# Asp-Leu-His

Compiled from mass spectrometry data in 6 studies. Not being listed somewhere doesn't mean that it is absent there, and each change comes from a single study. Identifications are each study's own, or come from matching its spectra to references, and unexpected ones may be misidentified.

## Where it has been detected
- infected red blood cells (Plasmodium falciparum with Homo sapiens)  4 studies
- cecal contents (Mus musculus)  1 study
- infected red blood cells (Plasmodium falciparum)  1 study

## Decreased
- KAI407 (10x IC50, 2.5 h) vs untreated [MACS-purified trophozoite-stage Plasmodium falciparum 3D7-infected human red blood cells]: 1.7-fold (n=3)
- MLN0128 (10x IC50, 2.5 h) vs untreated [MACS-purified trophozoite-stage Plasmodium falciparum 3D7-infected human red blood cells]: 6.1-fold (n=3)
- MMV652103 (10x IC50, 2.5 h) vs untreated [MACS-purified trophozoite-stage Plasmodium falciparum 3D7-infected human red blood cells]: 3.2-fold (n=3)
- MMV1900328 (10x IC50, 2.5 h) vs untreated [MACS-purified trophozoite-stage Plasmodium falciparum 3D7-infected human red blood cells]: 4.3-fold (n=3)
- halofuginone (10x IC50, 2.5 h) vs no drug [purified 3D7 Plasmodium falciparum-infected human red blood cells]: 2.6-fold (n=3)
- MMV1081413 (10x IC50, 2.5 h) vs no drug [purified 3D7 Plasmodium falciparum-infected human red blood cells]: 2.3-fold (n=3)
- MMV1578884 (10x IC50, 2.5 h) vs no drug [purified 3D7 Plasmodium falciparum-infected human red blood cells]: 2.8-fold (n=3)
- TCMDC-124553 (10x IC50, 2.5 h) vs no drug [purified 3D7 Plasmodium falciparum-infected human red blood cells]: 1.6-fold (n=3)
- AZD0156 (10x IC50, 2.5 h) vs no drug [magnetically purified Plasmodium falciparum 3D7-infected red blood cells]: 2.6-fold (n=3)
- ZY19489 (10x IC50, 2.5 h) vs no drug [MACS-purified trophozoite-stage Plasmodium falciparum 3D7 infected red blood cells]: 4.4-fold (n=3)
- ZY19489 (10x IC50, 2.5 h) vs no drug [MACS-purified trophozoite-stage Plasmodium falciparum Dd2 infected red blood cells]: 8.1-fold (n=3)